## Mouse fetal liver lipids 5 h after maternal intratracheal LPS versus vehicle, positive-ion mode

Pregnant mice were given 1 µg lipopolysaccharide or vehicle into the trachea on gestation day 17, which induces inflammation in the maternal lung. The liver of a female fetus was sampled 5 h later. Its lipids were compared by reversed-phase LC-MS in positive-ion mode.

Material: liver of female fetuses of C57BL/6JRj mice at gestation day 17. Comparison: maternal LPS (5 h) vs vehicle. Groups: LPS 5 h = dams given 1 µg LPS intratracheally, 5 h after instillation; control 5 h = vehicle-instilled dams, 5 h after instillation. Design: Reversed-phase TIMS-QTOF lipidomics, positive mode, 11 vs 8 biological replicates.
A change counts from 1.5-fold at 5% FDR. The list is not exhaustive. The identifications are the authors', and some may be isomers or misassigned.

Of 577 compounds compared, 7 were higher and none lower in “LPS 5 h” than in “control 5 h”.

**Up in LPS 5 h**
* PC 38:8	2.1-fold, 11/11 agree
* CAR 16:2	2-fold, 11/11 agree
* CAR 14:1	1.9-fold, 11/11 agree
* CAR 16:1	1.6-fold, 11/11 agree
* PE 22:6_22:6	1.6-fold, 11/11 agree
* TG 14:1_22:6_22:6	1.5-fold, 9/10 agree
* CAR 18:1;O	1.5-fold, 11/11 agree

Several acylcarnitines, including CAR 16:2, CAR 14:1 and CAR 16:1, are higher after maternal LPS. Acylcarnitines carry fatty acids into mitochondria for oxidation. PC 38:8 and PE 22:6_22:6, which carry highly polyunsaturated chains, also rise, and all of these increases are at most about twofold.